## Chlamydomonas reinhardtii FAD7 (Chloroplast glycerolipid omega-3-fatty acid desaturase___(1 of 1) K10257 - omega-3 fatty acid desaturase (delta-15 desaturase) (FAD8, desB))

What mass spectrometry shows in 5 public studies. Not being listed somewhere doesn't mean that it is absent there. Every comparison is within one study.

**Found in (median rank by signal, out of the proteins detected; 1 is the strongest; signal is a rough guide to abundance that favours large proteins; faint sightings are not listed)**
• cultured cells	rank 1300 of 2800 (4 studies, 830 to 1800)

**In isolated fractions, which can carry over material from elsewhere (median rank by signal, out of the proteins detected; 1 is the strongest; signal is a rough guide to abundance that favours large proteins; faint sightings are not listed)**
• cultured cells, thylakoid membranes	rank 350 of 1300 (1 study)

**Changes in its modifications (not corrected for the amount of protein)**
• T387 phosphorylation (CHLRE_01g038600v5): high light for 24 h vs normal light — Chlamydomonas reinhardtii cells grown photoautotrophically in TP medium (strains CC-124, CC-125 and CC-4375 IFT46::YFP) — 3.9-fold lower (n=12)